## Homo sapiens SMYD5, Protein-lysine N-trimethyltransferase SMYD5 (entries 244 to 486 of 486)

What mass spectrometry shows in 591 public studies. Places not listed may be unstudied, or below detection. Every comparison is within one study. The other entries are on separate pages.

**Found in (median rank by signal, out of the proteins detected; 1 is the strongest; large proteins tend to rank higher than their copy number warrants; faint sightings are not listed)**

* bronchial epithelial cells [no. 3200 of 5500 (1 study)]
* bronchial epithelial cells (Homo sapiens with Severe acute respiratory syndrome-related coronavirus) [no. 3200 of 5400 (1 study)]
* bronchial epithelial cells (Homo sapiens with Severe acute respiratory syndrome coronavirus 2) [no. 3200 of 5400 (1 study)]
* embryoid bodies [no. 3700 of 7200 (1 study)]
* Ramos cells [no. 3600 of 6600 (3 studies, 2700 to 3900)]
* hippocampus [no. 3200 of 5300 (1 study)]
* NT2-D1 cells [no. 3100 of 4800 (1 study)]
* differentiated neural progenitor cells [no. 3400 of 5900 (1 study)]
* T-REx-293 cells [no. 3700 of 7100 (2 studies, 3100 to 4300)]
* HAP1 cells [no. 3700 of 7100 (10 studies, middle half 2900 to 4200)]
* MV4-11 cells [no. 3700 of 7000 (4 studies, 3300 to 3800)]
* SKOV3-IP1 cells [no. 3500 of 6300 (1 study)]
* A549-hACE2 cells [no. 3600 of 6700 (1 study)]
* colorectal cancer organoids [no. 3600 of 6400 (1 study)]
* dental pulp stem cells [no. 2900 of 4400 (1 study)]
* lung tumor [no. 3100 of 4700 (1 study)]
* brain [no. 3200 of 5100 (3 studies, 1700 to 3500)]
* iPSC-derived cardiomyocytes [no. 4200 of 8600 (2 studies, 3200 to 5100)]
* CD4+CCR6+ T cells [no. 3200 of 5000 (1 study)]
* CD34+ hematopoietic stem/progenitor cells [no. 3700 of 7000 (1 study)]
* MCF7 and T47D cells [no. 3900 of 7400 (1 study)]
* pancreatic stellate cells [no. 2900 of 4200 (1 study)]
* OV81.2 cells [no. 3800 of 7200 (1 study)]
* SIG-M5 cells [no. 3400 of 5800 (1 study)]
* iPSC-derived astrocytes (Homo sapiens with JC polyomavirus) [no. 3900 of 7600 (1 study)]
* adrenal gland [no. 3800 of 6900 (2 studies, 3200 to 4300)]
* MM.1S cells [no. 3700 of 6800 (5 studies, 2900 to 4400)]
* RPE1 cells [no. 3200 of 5100 (2 studies, 2700 to 3700)]
* DAOY cells [no. 3500 of 5900 (2 studies, 2400 to 4600)]
* AMO-1 cells [no. 3300 of 5300 (1 study)]
* ovarian tumor [no. 4100 of 8100 (2 studies, 4000 to 4200)]
* placenta barrier model [no. 3800 of 7000 (1 study)]
* granulosa cells [no. 3400 of 5700 (1 study)]
* lung endothelial cells [no. 4200 of 8500 (1 study)]
* OVCAR-8 cells [no. 3700 of 6600 (1 study)]
* HaCaT cells (Homo sapiens with Human alphaherpesvirus 1) [no. 3500 of 5800 (1 study)]
* skin fibroblasts [no. 3900 of 7300 (2 studies, 2100 to 5800)]
* Calu-3 cells (Homo sapiens with Severe acute respiratory syndrome coronavirus 2) [no. 3900 of 7400 (4 studies, 1500 to 4900)]
* bladder cancer cell lines [no. 3200 of 4900 (1 study)]
* double-positive cells [no. 3500 of 5800 (1 study)]
* OE33 cells [no. 3400 of 5500 (1 study)]
* kidney endothelial cells [no. 4200 of 8500 (1 study)]
* interventricular septum [no. 3400 of 5400 (1 study)]
* RC-K8 cells [no. 4100 of 7800 (1 study)]
* T47D cells [no. 3500 of 5700 (4 studies, 3100 to 3700)]
* microglia [no. 3900 of 7200 (1 study)]
* MDA-MB-231-LM2 cells [no. 3500 of 5600 (1 study)]
* lung adenocarcinoma cells [no. 3900 of 7100 (2 studies, 2900 to 4900)]
* iPSC-derived endothelial cells [no. 3800 of 6700 (1 study)]
* SUM159PT cells [no. 3500 of 5600 (3 studies, 2100 to 3500)]
* endothelial colony forming cells [no. 4300 of 8300 (1 study)]
* LM3 cells [no. 3400 of 5300 (1 study)]
* breast [no. 3800 of 6600 (2 studies, 3600 to 4000)]
* HMy2.C1R cells [no. 4100 of 7700 (1 study)]
* liver endothelial cells [no. 4300 of 8400 (1 study)]
* ERα-CALUX cells [no. 3200 of 4700 (1 study)]
* cardiac endothelial cells [no. 4300 of 8400 (1 study)]
* right atrium [no. 3400 of 5200 (2 studies, 3300 to 3400)]
* OCI-AML5 cells [no. 3600 of 5900 (1 study)]
* ME-1 cells [no. 3600 of 5800 (1 study)]
* neural stem cells [no. 4300 of 8400 (2 studies, 3700 to 4900)]
* aortic endothelial cells [no. 4400 of 8600 (1 study)]
* H460 cells [no. 3800 of 6500 (1 study)]
* EOL-1 cells [no. 3600 of 5900 (1 study)]
* LP-1 cells [no. 4300 of 8100 (1 study)]
* HMC3 cells [no. 4300 of 8200 (1 study)]
* hippocampal graft (Homo sapiens with Mus musculus) [no. 4100 of 7600 (1 study)]
* HBEC3-KT cells [no. 3200 of 4600 (1 study)]
* VL-17A cells [no. 3700 of 6100 (1 study)]
* midbrain organoids [no. 3800 of 6300 (1 study)]
* Huh7 cells (Homo sapiens with Severe acute respiratory syndrome coronavirus 2) [no. 4100 of 7600 (1 study)]
* SK-N-BE(2) cells (Homo sapiens with Human alphaherpesvirus 3) [no. 3600 of 5600 (1 study)]
* HFFF-TERT fibroblasts (Homo sapiens with Human betaherpesvirus 5) [no. 4200 of 7800 (1 study)]
* EGI-1 cells [no. 3600 of 5800 (1 study)]
* ML-2 cells [no. 3600 of 5800 (1 study)]
* Ewing sarcoma cells [no. 4100 of 7300 (1 study)]
* iPSC-derived cardiac cells [no. 4000 of 6800 (1 study)]
* neurons [no. 3700 of 5800 (1 study)]
* LNCaP cells [no. 3900 of 6600 (3 studies, 2000 to 4300)]
* GSC456 glioblastoma stem cells [no. 4100 of 7000 (1 study)]
* iPSC-derived microglia [no. 4000 of 6700 (2 studies, 3800 to 4100)]
* A549 cells (Homo sapiens with Severe acute respiratory syndrome coronavirus 2) [no. 3800 of 6000 (2 studies, 2900 to 4600)]
* blood outgrowth endothelial cells [no. 4500 of 8300 (1 study)]
* Calu-3 cells [no. 4200 of 7400 (2 studies, 4000 to 4500)]
* brain microvascular endothelial cells [no. 3600 of 5300 (1 study)]
* pericytes [no. 4000 of 6500 (1 study)]
* gastric cancer cell lines [no. 4300 of 7500 (1 study)]
* ovarian clear cell carcinoma cells [no. 3800 of 6100 (1 study)]
* synovial membrane [no. 4100 of 7000 (1 study)]
* MDA-MB-468 cells [no. 4500 of 8200 (2 studies, 3700 to 5200)]
* colorectal tumor [no. 4400 of 8000 (2 studies, 4000 to 4900)]
* MM6 cells [no. 3800 of 5900 (1 study)]
* LS174T cells [no. 3800 of 6000 (1 study)]
* colon organoids [no. 4300 of 7500 (1 study)]
* fibroblasts (Homo sapiens with human cytomegalovirus) [no. 4000 of 6600 (1 study)]
* iPSC-derived midbrain progenitor cells [no. 4100 of 6700 (1 study)]
* mobilized peripheral blood CD34+ cells [no. 4500 of 8300 (1 study)]
* A375R cells [no. 3700 of 5600 (1 study)]
* pericytes (Homo sapiens with Severe acute respiratory syndrome coronavirus 2) [no. 4000 of 6500 (1 study)]
* pericytes (Homo sapiens with Human immunodeficiency virus 1 with Severe acute respiratory syndrome coronavirus 2) [no. 4000 of 6500 (1 study)]
* MFM223 and MDA-MB-231 cells [no. 4200 of 6900 (1 study)]
* Mono-Mac-6 cells [no. 3900 of 6000 (1 study)]
* bone marrow plasma cells [no. 3900 of 5900 (1 study)]
* primary hepatocytes [no. 3700 of 5400 (2 studies, 3400 to 4000)]
* mesangial cells [no. 4200 of 6800 (1 study)]
* head and neck squamous cell carcinoma tumor [no. 4900 of 9200 (1 study)]
* tumor pericytes [no. 3800 of 5600 (1 study)]
* Huh7 cells (Homo sapiens with SARS coronavirus) [no. 4100 of 6500 (1 study)]
* HFFF-TERT fibroblasts [no. 4300 of 7000 (1 study)]
* HFFF-TERT fibroblasts (Homo sapiens with human cytomegalovirus) [no. 3900 of 5800 (1 study)]
* dermal fibroblasts [no. 4100 of 6400 (3 studies, 3800 to 4500)]
* pancreas [no. 4100 of 6300 (2 studies, 3800 to 4300)]
* exocrine pancreas parenchyma [no. 3900 of 5900 (1 study)]
* CD8+ CAR-T cells [no. 4100 of 6400 (1 study)]
* DKFZ-BT40 cells [no. 3900 of 5600 (1 study)]
* kidney tubulointerstitium [no. 4200 of 6800 (1 study)]
* leukemic stem/progenitor cells [no. 4600 of 7800 (1 study)]
* VCaP cells [no. 4400 of 7100 (1 study)]
* iPSC-derived astrocytes [no. 4300 of 6800 (2 studies, 4100 to 4500)]
* ARPE-19 cells [no. 4200 of 6600 (2 studies, 3000 to 5400)]
* iPSC-derived retinal pigment epithelium [no. 4500 of 7600 (1 study)]
* fibroblasts (Homo sapiens with Murine respirovirus) [no. 4500 of 7300 (1 study)]
* articular chondrocytes [no. 4400 of 7200 (1 study)]
* liver metastasis [no. 4400 of 7000 (1 study)]
* THP-1 cells [no. 4100 of 6100 (3 studies, 3800 to 4400)]
* WM239A cells [no. 4500 of 7200 (1 study)]
* HFFF2 cells [no. 4400 of 6700 (1 study)]
* HFFF-TERT fibroblasts (Homo sapiens with Vaccinia virus) [no. 4600 of 7200 (1 study)]
* MRC-5 cells [no. 4100 of 5900 (1 study)]
* KCNR cells [no. 5100 of 8700 (1 study)]
* fibroblasts [no. 4600 of 7000 (2 studies, 4500 to 4600)]
* urothelial cells [no. 4700 of 7500 (1 study)]
* Hep3B2.1-7 cells [no. 4400 of 6600 (1 study)]
* cancer-associated fibroblasts [no. 4400 of 6400 (1 study)]
* pancreatic neuroendocrine neoplasm [no. 4600 of 7000 (1 study)]
* Ishikawa cells [no. 4500 of 6800 (1 study)]
* urothelial cells (Homo sapiens with BK polyomavirus) [no. 4800 of 7500 (1 study)]
* organotypic epidermis [no. 4500 of 6700 (1 study)]
* pancreatic tumor [no. 5000 of 8200 (2 studies, 4700 to 5400)]
* TT cells [no. 5000 of 8100 (1 study)]
* Mast97 cells [no. 5200 of 8700 (1 study)]
* BT-549 cells [no. 4700 of 7000 (1 study)]
* jejunal enteroids [no. 4600 of 6700 (1 study)]
* T-ALL cells [no. 4900 of 7500 (1 study)]
* MAST109 cells [no. 5300 of 8700 (1 study)]
* iPSC-derived neuronal cells [no. 5000 of 7600 (1 study)]
* transplanted colon organoids [no. 4700 of 6700 (1 study)]
* liver sinusoidal endothelial cells [no. 4700 of 6800 (1 study)]
* EBC-1 cells [no. 4800 of 7100 (1 study)]
* iPSC-derived neural cells [no. 5200 of 8300 (1 study)]
* metastatic pancreatic ductal adenocarcinoma tumor [no. 4800 of 7000 (1 study)]
* BE(2)-C cells [no. 5000 of 7400 (1 study)]
* Huh7 cells (Homo sapiens with MERS coronavirus) [no. 4800 of 6900 (1 study)]
* KYSE-270 cells [no. 5300 of 8300 (1 study)]
* NALM-6 cells [no. 5200 of 8100 (1 study)]
* SU.86.86 cells [no. 5200 of 7900 (1 study)]
* renal proximal tubular epithelial cells (Homo sapiens with BK polyomavirus) [no. 5100 of 7500 (1 study)]
* valve interstitial cells [no. 5200 of 7600 (1 study)]
* renal proximal tubular epithelial cells [no. 5200 of 7500 (1 study)]
* iPSC-derived macrophages [no. 5800 of 9100 (1 study)]
* COR-L24 cells [no. 5600 of 8500 (1 study)]
* iPSC-derived dopaminergic neurons [no. 5800 of 8800 (1 study)]
* Merkel cell carcinoma xenograft tumor (Homo sapiens with Mus musculus) [no. 7400 of 11000 (1 study)]

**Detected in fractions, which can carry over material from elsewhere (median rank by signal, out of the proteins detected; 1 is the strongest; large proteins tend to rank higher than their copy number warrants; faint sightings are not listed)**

* A431 cells, culture medium [no. 340 of 1100 (1 study)]
* fibroblasts, cytosol [no. 1600 of 6100 (1 study)]
* LS1034 cells, culture medium [no. 1600 of 5700 (1 study)]
* fibroblasts, cytosol (Homo sapiens with Murine respirovirus) [no. 1600 of 5900 (1 study)]
* IMR-90 cells, insoluble fraction [no. 2000 of 7300 (1 study)]

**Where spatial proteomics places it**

* cytosol [U2OS cells, Flp-In 293 cells, HEK293 cells, SGBS adipocytes, SGBS preadipocytes, iNeurons, iPSC-CMs, CFBE41o- cells, A549 cells]

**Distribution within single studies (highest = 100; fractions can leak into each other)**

* pleura cancer cell lines 100, soft tissue cancer cell lines 64, stomach cancer cell lines 56, kidney cancer cell lines 54, down to upper aerodigestive tract cancer cell lines 22
* UT-7 cells 100, KG-1 cells 77, SET-2 cells 73, PLB-985 cells 71, down to MM1 cells 25
* A3 cells 100, Jurkat cells 90, PEER cells 88, BE-13 cells 88, down to Kasumi-9 cells 39
* U2OS cells 100, HCT116 cells 62, HEK293T cells 39, RPE1 cells 32
* HepG2 cells 100, HLE cells 83, HLF cells 76, HuH-6 cells 67, down to SNU-387 cells 21
* HPAC cells 100, PANC-1 cells 96, AsPC-1 cells 72, Panc 10.05 cells 68, down to MIA PaCa-2 cells 44
* Jurkat cells 100, HepG2 cells 66, U2OS cells 65, RKO cells 63, down to GAMG cells 16
* HepG2 cells 100, HLE cells 83, HLF cells 76, Huh-6 cells 68, down to PH5CM-LTb1 cells 14
* SK-OV-3 cells 100, A2780 cells 74, NIH:OVCAR-3 cells 68, ES-2 cells 65, down to JHOC-5 cells 49
* fractions of neural stem cells: cytosol 100, whole 85, nucleus 32
* fractions of MDA-MB-231 cells: large extracellular vesicles 100, motile vesicles 18, blebbisomes 12, small extracellular vesicles 10

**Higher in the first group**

* human Calu-3 cells | SARS-CoV-2 infection (24 h) vs mock | 1.4-fold (n=3)
* human HCT116 cells with auxin-inducible degron-tagged UPF1 | auxin-induced UPF1 depletion (24 h) vs DMSO | 1.7-fold (n=4)
* human FreeStyle 293-F (HEK293) suspension cells | AAV5 triple transfection (72 h) vs mock transfection | 3-fold (n=3)
* human HEK293T cells | MG132 vs DMSO in cysteine-free medium | 2.5-fold (n=4)
* human induced pluripotent stem cells 201B7 vs human dermal fibroblasts HDF1388 in culture | iPSC 201B7 vs parental dermal fibroblasts | 1.7-fold (n=3)
* hSYN1::dTomato-positive cells FACS-sorted from telencephalic organoids grown from human H9 dual reporter stem cells | day 120 vs day 40 in hSYN1::dTomato+ neurons | 1.4-fold (n=3)
* human PC3 prostate cancer cells vs human RWPE-1 benign prostate epithelial cells | PC3 prostate cancer cells vs benign RWPE-1 cells, both in MEM | 1.7-fold (n=3)
* human RD embryonal rhabdomyosarcoma cells | STAU1 knockdown vs control | 1.7-fold (n=3)
* laser-microdissected grey matter of temporal cortex from human post-mortem brain | semantic dementia vs non-demented controls | 1.5-fold (n=22)
* human WERI-RB1 retinoblastoma cells | etoposide-resistant WERI-ETOR vs parental WERI-RB1 | 1.8-fold (n=5)

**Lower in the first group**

* human A549 cells | influenza A virus infection (18 h) vs mock | 2.3-fold (n=3)
* extracellular vesicles isolated from human amniotic fluid | term vs second trimester gestation | 2.2-fold (n=6)
* embryoid bodies differentiated from human HS980 embryonic stem cells vs human HS980 embryonic stem cells | embryoid body differentiation vs undifferentiated stem cells | 1.4-fold (n=3)
* frontal cortex tissue homogenates from human donors | Alzheimer's disease (Braak 4-6) vs non-demented controls (Braak 0-3) | 2-fold (n=30)
* frontal cortex tissue homogenates from human donors | cerebral amyloid angiopathy vs non-demented controls (Braak 0-3) | 2.9-fold (n=5)
* patient-derived GNS166 glioma stem cells cultured as adherent neural stem cell cultures | 5 µM FRB44 vs untreated | 1.8-fold (n=4)
* patient-derived GNS166 glioma stem cells cultured as adherent neural stem cell cultures | 5 µM FRB56 vs untreated | 1.8-fold (n=4)
* human HFFF-TERT fibroblasts | MG132 (from 2 h after infection) vs no MG132, in vaccinia virus infection at 12 h | 1.3-fold (n=3)
* secreted proteins in serum-free conditioned medium of human HS-5 bone marrow stromal cells | LYN knockout vs wild type | quantified only in LYN WT (n=3)
* human HT-1080 fibrosarcoma cells | miR-940 overexpression vs control pre-miR transfection | 1.6-fold (n=4)
* human Huh7 hepatoma cells | MERS-CoV infection (24 h) vs mock | 1.4-fold (n=3)
* induced hepatocytes differentiated from human iPSCs in culture vs human induced pluripotent stem cells | induced hepatocytes vs iPSCs, both control | 2.5-fold (n=5)
* human hiPSC-derived Ngn2-induced neurons vs human hiPSCs | Ngn2-induced neurons (18 days) vs hiPSCs | 2-fold (n=2)
* human iPSC-derived NGN2-induced glutamatergic neurons | differentiation time point 10 vs time point 1 | 4.1-fold (n=2)
* H9 human embryonic stem cells differentiating into induced neurons by NGN2 induction | day 6 vs day 0 of neuronal differentiation | 1.4-fold (n=2)
* H9 human embryonic stem cells differentiating into induced neurons by NGN2 induction | day 8 vs day 0 of neuronal differentiation | 1.6-fold (n=2)
* H9 human embryonic stem cells differentiating into induced neurons by NGN2 induction | day 10 vs day 0 of neuronal differentiation | 1.4-fold (n=2)
* human iPSC-derived cells carrying doxycycline-inducible NGN2, cultured feeder-free | day 7 of neuronal induction vs undifferentiated iPSCs | 1.7-fold (n=3)
* human iPSC-derived cells carrying doxycycline-inducible NGN2, cultured feeder-free | day 14 of neuronal induction vs undifferentiated iPSCs | 1.6-fold (n=3)
* human induced pluripotent stem cells differentiated into keratinocytes in culture | day 17 of differentiation vs day 0 | 2-fold (n=5)
* human KOLF2.1J iPSCs differentiated into neurons in culture | day 3 of neuronal differentiation vs undifferentiated iPSCs | 2.1-fold (n=5)
* human KOLF2.1J iPSCs differentiated into neurons in culture | day 7 of neuronal differentiation vs undifferentiated iPSCs | 2.9-fold (n=5)
* human KOLF2.1J iPSCs differentiated into neurons in culture | day 10 of neuronal differentiation vs undifferentiated iPSCs | 2.1-fold (n=5)
* human KOLF2.1J iPSCs differentiated into neurons in culture | day 14 of neuronal differentiation vs undifferentiated iPSCs | 1.8-fold (n=5); this study has 2 more such comparisons
* human NGN3-inducible iPSC-derived neurons (NGN3m line) differentiated in culture | day 5 vs day 0 of doxycycline-induced NGN3 differentiation | 3.8-fold (n=3)
* human NGN3-inducible iPSC-derived neurons (NGN3m line) differentiated in culture | day 5 vs day 3 of doxycycline-induced NGN3 differentiation | 3.1-fold (n=3)
* human Ff-I01 iPSCs differentiated into hepatocyte-like cells in 2D culture | day 4 of differentiation vs day 0 iPSCs | 2.3-fold (n=2)
* human Ff-I01 iPSCs differentiated into hepatocyte-like cells in 2D culture | day 7 of differentiation vs day 0 iPSCs | 4.6-fold (n=3)
* human Ff-I01 iPSCs differentiated into hepatocyte-like cells in 2D culture | day 9 of differentiation vs day 0 iPSCs | 4-fold (n=3)
* human Ff-I01 iPSCs differentiated into hepatocyte-like cells in 2D culture | day 11 of differentiation vs day 0 iPSCs | 4.8-fold (n=3); this study has 3 more such comparisons
* human K029A melanoma cells | chronic BRAF-inhibitor resistant vs parental, both DMSO-treated | 1.3-fold (n=3)
* human MCF7 breast cancer cells | long-term estrogen-deprived (LTED) vs parental, both serum-starved and unstimulated | 1.5-fold (n=3)
* human MCF7 breast cancer cells | long-term estrogen-deprived (LTED) cells in their own estrogen-free medium vs parental cells in normal medium | 1.6-fold (n=3)
* human MCF7 breast cancer cells | long-term estrogen deprivation vs parental regular medium | 1.6-fold (n=3)
* human PaTu-8902 pancreatic cancer cells | 500 nM brequinar (24 h) vs DMSO | 1.5-fold (n=3)
* human PaTu-8902 pancreatic cancer cells | 5 uM brequinar (24 h) vs DMSO | 1.4-fold (n=3)
* human PaTu-8902 pancreatic cancer cells | 500 nM brequinar (7 days) vs DMSO | 1.4-fold (n=3)
* human SH-SY5Y neuroblastoma cells | retinoic acid in 10% FBS for 6 days vs undifferentiated | 1.9-fold (n=3)
* human SH-SY5Y neuroblastoma cells | retinoic acid then retinoic acid plus TPA in 10% FBS for 6 days vs undifferentiated | 1.6-fold (n=3)
* human U251 glioblastoma cells under continuous temozolomide treatment | temozolomide for 6 days vs untreated | 3.1-fold (n=5)

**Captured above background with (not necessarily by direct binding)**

* StcE E447D mucin pull-downs from human Capan-2 pancreatic cancer cell lysate vs human Capan-2 pancreatic cancer cell lysate | StcE E447D pull-down vs unenriched lysate | 39-fold (n=3)
* antibody-guided proximity-labeling pull-downs from human HEK293T cells | anti-SSBP1 antibody vs control IgG | 5.3-fold (n=3)

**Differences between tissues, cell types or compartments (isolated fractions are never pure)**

* Homo sapiens CD4+ T cells | nucleus vs cytosol, resting cells | 4.2-fold lower (n=3)
* Homo sapiens CD4+ T cells | membrane/organelle fraction vs cytosol, resting cells | 4-fold lower (n=3)
* conditioned medium of human DiFi colorectal cancer cells | supermeres vs extracellular vesicle pellet, 2D culture | quantified only in Supermere 2D (n=3)
* Homo sapiens | foreskin fibroblasts vs HS980 embryonic stem cells | 1.3-fold lower (n=3)
* Homo sapiens HEK293F cells | nuclear fraction vs cytoplasmic fraction | quantified only in cytoplasm input (n=4)
* Homo sapiens | HepG2 cells vs PH5CH hepatocytes | 2.7-fold higher (n=3)
* Homo sapiens | HLE cells vs PH5CH hepatocytes | 2.2-fold higher (n=3)
* extracellular vesicles from human MDA-MB-231 breast cancer cells | MoVes vs small EVs | 1.9-fold higher (n=3)
* human neural stem cells | nucleus vs whole cell input | 2.1-fold lower (n=4)
* human neural stem cells | nucleus vs cytosol | 2.6-fold lower (n=4)

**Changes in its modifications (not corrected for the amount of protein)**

* K212 acetylation (Q6GMV2): human HAP1 cells | HDAC3 knockout with catalytically inactive HDAC3 vs wild type | 1.4-fold lower (n=3)